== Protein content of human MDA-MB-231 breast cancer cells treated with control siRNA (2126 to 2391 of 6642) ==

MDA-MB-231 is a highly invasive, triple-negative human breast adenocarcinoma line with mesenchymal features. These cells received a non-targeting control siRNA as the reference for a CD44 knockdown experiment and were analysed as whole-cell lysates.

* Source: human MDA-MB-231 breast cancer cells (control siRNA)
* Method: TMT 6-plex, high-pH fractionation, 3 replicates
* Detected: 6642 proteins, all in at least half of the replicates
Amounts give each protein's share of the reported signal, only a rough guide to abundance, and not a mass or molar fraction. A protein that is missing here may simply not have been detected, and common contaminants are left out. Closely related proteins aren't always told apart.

2126. TRIP6, Thyroid receptor-interacting protein 6: 95 ppm
2127. ARHGEF7, Rho guanine nucleotide exchange factor 7: 95 ppm
2128. CIAPIN1, Anamorsin: 95 ppm
2129. PRRC1, Protein PRRC1: 95 ppm
2130. PPP6R1, Serine/threonine-protein phosphatase 6 regulatory subunit 1: 95 ppm
2131. PPM1A, Protein phosphatase 1A: 95 ppm
2132. PRKAG1, 5'-AMP-activated protein kinase subunit gamma-1: 95 ppm
2133. MRPS2, Small ribosomal subunit protein uS2m: 95 ppm
2134. WASL, Actin nucleation-promoting factor WASL: 95 ppm
2135. CNOT3, CCR4-NOT transcription complex subunit 3: 95 ppm
2136. PLK1, Serine/threonine-protein kinase PLK1: 95 ppm
2137. DYNC1LI2, Cytoplasmic dynein 1 light intermediate chain 2: 94 ppm
2138. UBAP2, Ubiquitin-associated protein 2: 94 ppm
2139. ZNF598, E3 ubiquitin-protein ligase ZNF598: 94 ppm
2140. SUCLG1, Succinate--CoA ligase [ADP/GDP-forming] subunit alpha, mitochondrial: 94 ppm
2141. RRS1, Ribosome biogenesis regulatory protein homolog: 94 ppm
2142. LRRC8E, Volume-regulated anion channel subunit LRRC8E: 94 ppm
2143. MAPKAPK3, MAP kinase-activated protein kinase 3: 94 ppm
2144. CTNNB1, Catenin beta-1: 94 ppm
2145. OXA1L, Mitochondrial inner membrane protein OXA1L: 94 ppm
2146. AKAP17A, A-kinase anchor protein 17A: 94 ppm
2147. VPS18, Vacuolar protein sorting-associated protein 18 homolog: 94 ppm
2148. ARIH1, E3 ubiquitin-protein ligase ARIH1: 94 ppm
2149. H1-0, Histone H1.0: 94 ppm
2150. TACC1, Transforming acidic coiled-coil-containing protein 1: 94 ppm
2151. ANKRD28, Serine/threonine-protein phosphatase 6 regulatory ankyrin repeat subunit A: 94 ppm
2152. RPP30, Ribonuclease P protein subunit p30: 94 ppm
2153. BCAP29, B-cell receptor-associated protein 29: 94 ppm
2154. HMGN4, High mobility group nucleosome-binding domain-containing protein 4: 94 ppm
2155. RFC3, Replication factor C subunit 3: 94 ppm
2156. ARFGAP2, ADP-ribosylation factor GTPase-activating protein 2: 94 ppm
2157. CKS1B, Cyclin-dependent kinases regulatory subunit 1: 94 ppm
2158. PTDSS1, Phosphatidylserine synthase 1: 94 ppm
2159. NOP14, Nucleolar protein 14: 93 ppm
2160. UAP1L1, UDP-N-acetylhexosamine pyrophosphorylase-like protein 1: 93 ppm
2161. CTNNBL1, Beta-catenin-like protein 1: 93 ppm
2162. KPNA4, Importin subunit alpha-3: 93 ppm
2163. LACTB, Serine beta-lactamase-like protein LACTB, mitochondrial: 93 ppm
2164. PDE12, 2',5'-phosphodiesterase 12: 93 ppm
2165. UCKL1, Uridine-cytidine kinase-like 1: 93 ppm
2166. MED23, Mediator of RNA polymerase II transcription subunit 23: 93 ppm
2167. SEPHS1, Selenide, water dikinase 1: 93 ppm
2168. MCCC1, Methylcrotonoyl-CoA carboxylase subunit alpha, mitochondrial: 93 ppm
2169. HELZ2, 3'-5' exoribonuclease HELZ2: 93 ppm
2170. TACC3, Transforming acidic coiled-coil-containing protein 3: 93 ppm
2171. PSPH, Phosphoserine phosphatase: 93 ppm
2172. TXNDC12, Thioredoxin domain-containing protein 12: 93 ppm
2173. NOP16, Nucleolar protein 16: 93 ppm
2174. COASY, Bifunctional coenzyme A synthase: 93 ppm
2175. CTSZ, Cathepsin Z: 92 ppm
2176. ITPRID2, Protein ITPRID2: 92 ppm
2177. NUCKS1, Nuclear ubiquitous casein and cyclin-dependent kinase substrate 1: 92 ppm
2178. TH1L, Negative elongation factor C/D: 92 ppm
2179. MT-CO2, Cytochrome c oxidase subunit 2: 92 ppm
2180. CCDC93, Coiled-coil domain-containing protein 93: 92 ppm
2181. RGS10, Regulator of G-protein signaling 10: 92 ppm
2182. ORC3, Origin recognition complex subunit 3: 92 ppm
2183. MOV10, Helicase MOV-10: 92 ppm
2184. HDGFL2, Hepatoma-derived growth factor-related protein 2: 92 ppm
2185. NMI, N-myc-interactor: 92 ppm
2186. CBL, E3 ubiquitin-protein ligase CBL: 92 ppm
2187. POLR2E, DNA-directed RNA polymerases I, II, and III subunit RPABC1: 92 ppm
2188. MRPL45, 39S ribosomal protein L45, mitochondrial: 92 ppm
2189. DTD1, D-aminoacyl-tRNA deacylase 1: 92 ppm
2190. COPS3, COP9 signalosome complex subunit 3: 92 ppm
2191. PCID2, PCI domain-containing protein 2: 92 ppm
2192. XPO4, Exportin-4: 92 ppm
2193. RIOX2, Ribosomal oxygenase 2: 92 ppm
2194. NUP58, Nucleoporin p58/p45: 92 ppm
2195. CDC23, Cell division cycle protein 23 homolog: 91 ppm
2196. CMAS, N-acylneuraminate cytidylyltransferase: 91 ppm
2197. CTSA, Carboxypeptidase: 91 ppm
2198. VTA1, Vacuolar protein sorting-associated protein VTA1 homolog: 91 ppm
2199. SPECC1, Cytospin-B: 91 ppm
2200. COX5B, Cytochrome c oxidase subunit 5B, mitochondrial: 91 ppm
2201. LZTFL1, Leucine zipper transcription factor-like protein 1: 91 ppm
2202. TOMM20, Mitochondrial import receptor subunit TOM20 homolog: 91 ppm
2203. TMEM165, Putative divalent cation/proton antiporter TMEM165: 91 ppm
2204. S100A2, Protein S100-A2: 91 ppm
2205. GADD45GIP1, Large ribosomal subunit protein mL64: 91 ppm
2206. SEC61B, Protein transport protein Sec61 subunit beta: 91 ppm
2207. MRPL41, Large ribosomal subunit protein mL41: 91 ppm
2208. CKAP2L, Cytoskeleton-associated protein 2-like: 91 ppm
2209. IGBP1, Immunoglobulin-binding protein 1: 91 ppm
2210. IFIT1, Antiviral innate immune response effector IFIT1: 91 ppm
2211. DYNLRB1, Dynein light chain roadblock-type 1: 91 ppm
2212. CELF1, CUG triplet repeat, RNA binding protein 1, isoform CRA_c: 90 ppm
2213. GNG12, Guanine nucleotide-binding protein G(I)/G(S)/G(O) subunit gamma-12: 90 ppm
2214. SLC25A12, Electrogenic aspartate/glutamate antiporter SLC25A12, mitochondrial: 90 ppm
2215. BLTP3A, Bridge-like lipid transfer protein family member 3A: 90 ppm
2216. BCAR1, Breast cancer anti-estrogen resistance protein 1: 90 ppm
2217. PPT1, Palmitoyl-protein thioesterase 1: 90 ppm
2218. DCTN4, Dynactin subunit 4: 90 ppm
2219. MAP2K4, Dual specificity mitogen-activated protein kinase kinase 4: 90 ppm
2220. PACS1, Phosphofurin acidic cluster sorting protein 1: 90 ppm
2221. NQO2, Ribosyldihydronicotinamide dehydrogenase [quinone]: 90 ppm
2222. GNB2, Guanine nucleotide-binding protein G(I)/G(S)/G(T) subunit beta-2: 90 ppm
2223. MRPS23, Small ribosomal subunit protein mS23: 89 ppm
2224. SNRPG, Small nuclear ribonucleoprotein G: 89 ppm
2225. PDCD10, Programmed cell death protein 10: 89 ppm
2226. SPC25, Kinetochore protein Spc25: 89 ppm
2227. SREK1, Splicing regulatory glutamine/lysine-rich protein 1: 89 ppm
2228. EPN1, Epsin-1: 89 ppm
2229. DCUN1D5, DCN1-like protein 5: 89 ppm
2230. RBBP6, E3 ubiquitin-protein ligase RBBP6: 89 ppm
2231. ANKFY1, Rabankyrin-5: 89 ppm
2232. NDUFV1, NADH dehydrogenase [ubiquinone] flavoprotein 1, mitochondrial: 89 ppm
2233. FOXK1, Forkhead box protein K1: 89 ppm
2234. PUDP, Pseudouridine-5'-phosphatase: 89 ppm
2235. CFL2, Cofilin-2: 89 ppm
2236. ATR, Serine/threonine-protein kinase ATR: 89 ppm
2237. OTULIN, Ubiquitin thioesterase otulin: 89 ppm
2238. ACY1, Aminoacylase-1: 89 ppm
2239. MRPS7, 28S ribosomal protein S7, mitochondrial: 89 ppm
2240. ARHGAP5, Rho GTPase-activating protein 5: 89 ppm
2241. RNASEH2A, Ribonuclease H2 subunit A: 89 ppm
2242. CWC22, Pre-mRNA-splicing factor CWC22 homolog: 89 ppm
2243. SH3BP4, SH3 domain-binding protein 4: 88 ppm
2244. DDX55, ATP-dependent RNA helicase DDX55: 88 ppm
2245. CD59, CD59 glycoprotein: 88 ppm
2246. CPPED1, Serine/threonine-protein phosphatase CPPED1: 88 ppm
2247. UBXN1, UBX domain-containing protein 1: 88 ppm
2248. DHPS, Deoxyhypusine synthase: 88 ppm
2249. SUMF2, Sulfatase-modifying factor 2: 88 ppm
2250. F3, Tissue factor: 88 ppm
2251. HELLS, Lymphoid-specific helicase: 88 ppm
2252. HGH1, Protein HGH1 homolog: 88 ppm
2253. DIDO1, Death-inducer obliterator 1: 88 ppm
2254. GMFB, Glia maturation factor beta: 88 ppm
2255. SEC24A, Protein transport protein Sec24A: 88 ppm
2256. WASF2, Actin-binding protein WASF2: 88 ppm
2257. SH3GLB2, Endophilin-B2: 88 ppm
2258. NPC1, NPC intracellular cholesterol transporter 1: 88 ppm
2259. BAIAP2, BAR/IMD domain-containing adapter protein 2: 88 ppm
2260. FMR1, Fragile X messenger ribonucleoprotein 1: 88 ppm
2261. LYPLA2, Acyl-protein thioesterase 2: 88 ppm
2262. NIF3L1, NIF3-like protein 1: 88 ppm
2263. LDLR, Low-density lipoprotein receptor: 88 ppm
2264. DBI, Acyl-CoA-binding protein: 88 ppm
2265. METAP1, Methionine aminopeptidase 1: 88 ppm
2266. TXNDC17, Thioredoxin domain-containing protein 17: 88 ppm
2267. ZC3H11A, Zinc finger CCCH domain-containing protein 11A: 87 ppm
2268. SMURF2, E3 ubiquitin-protein ligase SMURF2: 87 ppm
2269. RCOR1, REST corepressor 1: 87 ppm
2270. TDRD7, Tudor domain-containing protein 7: 87 ppm
2271. MELTF, Melanotransferrin: 87 ppm
2272. GTF3C4, General transcription factor 3C polypeptide 4: 87 ppm
2273. RAB5A, Ras-related protein Rab-5A: 87 ppm
2274. SLC39A7, Zinc transporter SLC39A7: 87 ppm
2275. RPS6KA1, Ribosomal protein S6 kinase alpha-1: 87 ppm
2276. TRIM56, E3 ubiquitin-protein ligase TRIM56: 87 ppm
2277. VPS28, Vacuolar protein sorting-associated protein 28 homolog: 87 ppm
2278. PIN1, Peptidyl-prolyl cis-trans isomerase NIMA-interacting 1: 87 ppm
2279. CNPY3, Protein canopy homolog 3: 87 ppm
2280. ADAM9, Disintegrin and metalloproteinase domain-containing protein 9: 87 ppm
2281. SIPA1L3, Signal-induced proliferation-associated 1-like protein 3: 87 ppm
2282. AKAP1, A-kinase anchor protein 1, mitochondrial: 87 ppm
2283. ANKHD1, Ankyrin repeat and KH domain-containing protein 1: 87 ppm
2284. THOC3, THO complex subunit 3: 86 ppm
2285. PIK3R4, Phosphoinositide 3-kinase regulatory subunit 4: 86 ppm
2286. DUSP3, Dual specificity protein phosphatase 3: 86 ppm
2287. RNASEH2B, Ribonuclease H2 subunit B: 86 ppm
2288. SLC25A32, Solute carrier family 25 member 32: 86 ppm
2289. LIMS1, LIM and senescent cell antigen-like-containing domain protein 1: 86 ppm
2290. TMED9, Transmembrane emp24 domain-containing protein 9: 86 ppm
2291. POLRMT, DNA-directed RNA polymerase, mitochondrial: 86 ppm
2292. ANAPC1, Anaphase-promoting complex subunit 1: 86 ppm
2293. CHAF1A, Chromatin assembly factor 1 subunit A: 86 ppm
2294. VPS33B, Vacuolar protein sorting-associated protein 33B: 86 ppm
2295. STAT5B, Signal transducer and activator of transcription 5B: 86 ppm
2296. IDH2, Isocitrate dehydrogenase [NADP], mitochondrial: 86 ppm
2297. SMG1, Serine/threonine-protein kinase SMG1: 85 ppm
2298. SNRPC, U1 small nuclear ribonucleoprotein C: 85 ppm
2299. POLDIP3, Polymerase delta-interacting protein 3: 85 ppm
2300. TMCO1, Calcium load-activated calcium channel: 85 ppm
2301. NCAPG2, Condensin-2 complex subunit G2: 85 ppm
2302. POLR1G, DNA-directed RNA polymerase I subunit RPA34: 85 ppm
2303. SLC4A1AP, Kanadaptin: 85 ppm
2304. MTCH1, Mitochondrial carrier homolog 1: 85 ppm
2305. PPIG, Peptidyl-prolyl cis-trans isomerase G: 85 ppm
2306. PPIP5K2, Inositol hexakisphosphate and diphosphoinositol-pentakisphosphate kinase 2: 85 ppm
2307. STX5, Syntaxin-5: 85 ppm
2308. LIN7C, Protein lin-7 homolog C: 85 ppm
2309. CASP4, Caspase-4: 85 ppm
2310. NOSIP, Nitric oxide synthase-interacting protein: 85 ppm
2311. CEP250, Centrosome-associated protein CEP250: 85 ppm
2312. PPP1CB, Serine/threonine-protein phosphatase PP1-beta catalytic subunit: 85 ppm
2313. RAB13, Ras-related protein Rab-13: 85 ppm
2314. KIN, DNA/RNA-binding protein KIN17: 85 ppm
2315. KYAT3, Kynurenine--oxoglutarate transaminase 3: 85 ppm
2316. POGZ, Pogo transposable element with ZNF domain: 84 ppm
2317. ECHDC1, Ethylmalonyl-CoA decarboxylase: 84 ppm
2318. INTS3, Integrator complex subunit 3: 84 ppm
2319. CARS2, Probable cysteine--tRNA ligase, mitochondrial: 84 ppm
2320. FNTA, Protein farnesyltransferase/geranylgeranyltransferase type-1 subunit alpha: 84 ppm
2321. SRFBP1, Serum response factor-binding protein 1: 84 ppm
2322. DAGLB, Diacylglycerol lipase-beta: 84 ppm
2323. TARS2, Threonine--tRNA ligase, mitochondrial: 84 ppm
2324. MGST1, Microsomal glutathione S-transferase 1: 84 ppm
2325. CERS2, Ceramide synthase 2: 84 ppm
2326. LUZP1, Leucine zipper protein 1: 84 ppm
2327. POTEF, POTE ankyrin domain family member F: 84 ppm
2328. EIF4G3, Eukaryotic translation initiation factor 4 gamma 3: 84 ppm
2329. DPYD, Dihydropyrimidine dehydrogenase [NADP(+)]: 84 ppm
2330. TBC1D4, TBC1 domain family member 4: 84 ppm
2331. TTC38, Tetratricopeptide repeat protein 38: 84 ppm
2332. PI4K2A, Phosphatidylinositol 4-kinase type 2-alpha: 84 ppm
2333. GSK3A, Glycogen synthase kinase-3 alpha: 84 ppm
2334. WDR6, WD repeat-containing protein 6: 84 ppm
2335. GMDS, GDP-mannose 4,6 dehydratase: 84 ppm
2336. TBL1XR1, F-box-like/WD repeat-containing protein TBL1XR1: 83 ppm
2337. GRIPAP1, GRIP1-associated protein 1: 83 ppm
2338. KIFC1, Kinesin-like protein KIFC1: 83 ppm
2339. NECTIN2, Nectin-2: 83 ppm
2340. CIAO1, Probable cytosolic iron-sulfur protein assembly protein CIAO1: 83 ppm
2341. AASS, Alpha-aminoadipic semialdehyde synthase, mitochondrial: 83 ppm
2342. CPT2, Carnitine O-palmitoyltransferase 2, mitochondrial: 83 ppm
2343. DHFR, Dihydrofolate reductase: 83 ppm
2344. TANC1, Protein TANC1: 83 ppm
2345. MMUT, Methylmalonyl-CoA mutase, mitochondrial: 83 ppm
2346. UBE2D2, Ubiquitin-conjugating enzyme E2 D2: 83 ppm
2347. QRICH1, Transcriptional regulator QRICH1: 83 ppm
2348. ARHGEF12, Rho guanine nucleotide exchange factor 12: 83 ppm
2349. SORCS2, VPS10 domain-containing receptor SorCS2: 83 ppm
2350. ARFGAP3, ADP-ribosylation factor GTPase-activating protein 3: 83 ppm
2351. CDK7, Cyclin-dependent kinase 7: 83 ppm
2352. USP19, Ubiquitin carboxyl-terminal hydrolase 19: 83 ppm
2353. WDR11, WD repeat-containing protein 11: 83 ppm
2354. SSR3, Translocon-associated protein subunit gamma: 83 ppm
2355. ANXA8, Annexin A8: 83 ppm
2356. DDX39A, ATP-dependent RNA helicase DDX39A: 83 ppm
2357. ERBIN, Erbin: 83 ppm
2358. ADPGK, ADP-dependent glucokinase: 83 ppm
2359. EIF2B5, Translation initiation factor eIF2B subunit epsilon: 83 ppm
2360. MYO1E, Unconventional myosin-Ie: 82 ppm
2361. TOMM5, Mitochondrial import receptor subunit TOM5 homolog: 82 ppm
2362. DUSP12, Dual specificity protein phosphatase 12: 82 ppm
2363. EEF1A1, Elongation factor 1-alpha 1: 82 ppm
2364. RBPJ, Recombining binding protein suppressor of hairless: 82 ppm
2365. HTATIP2, Protein HTATIP2: 82 ppm
2366. PPP2CA, Serine/threonine-protein phosphatase 2A catalytic subunit alpha isoform: 82 ppm
2367. PTPN2, Tyrosine-protein phosphatase non-receptor type 2: 82 ppm
2368. HNRPLL, Heterogeneous nuclear ribonucleoprotein L-like: 82 ppm
2369. F8W031, DUF3456 domain-containing protein: 82 ppm
2370. CPSF2, Cleavage and polyadenylation specificity factor subunit 2: 82 ppm
2371. IGFBP7, Insulin-like growth factor-binding protein 7: 82 ppm
2372. H2AX, Histone H2AX: 82 ppm
2373. AAK1, AP2-associated protein kinase 1: 82 ppm
2374. DHX8, ATP-dependent RNA helicase DHX8: 82 ppm
2375. CFDP1, Craniofacial development protein 1: 82 ppm
2376. SRSF10, Serine/arginine-rich splicing factor 10: 82 ppm
2377. ABR, Active breakpoint cluster region-related protein: 82 ppm
2378. MYG1, MYG1 exonuclease: 82 ppm
2379. AKAP8, A-kinase anchor protein 8: 81 ppm
2380. PAIP1, Polyadenylate-binding protein-interacting protein 1: 81 ppm
2381. PARG, Poly(ADP-ribose) glycohydrolase: 81 ppm
2382. SLMAP, Sarcolemmal membrane-associated protein: 81 ppm
2383. VAMP7, Vesicle-associated membrane protein 7: 81 ppm
2384. PIGS, GPI-anchor transamidase component PIGS: 81 ppm
2385. APLP2, Amyloid beta precursor like protein 2: 81 ppm
2386. RUFY2, RUN and FYVE domain-containing protein 2: 81 ppm
2387. TMA7, Translation machinery-associated protein 7: 81 ppm
2388. H3C15, Histone H3.2: 81 ppm
2389. DAD1, Dolichyl-diphosphooligosaccharide--protein glycosyltransferase subunit DAD1: 81 ppm
2390. KNSTRN, Small kinetochore-associated protein: 81 ppm
2391. VPS13A, Intermembrane lipid transfer protein VPS13A: 81 ppm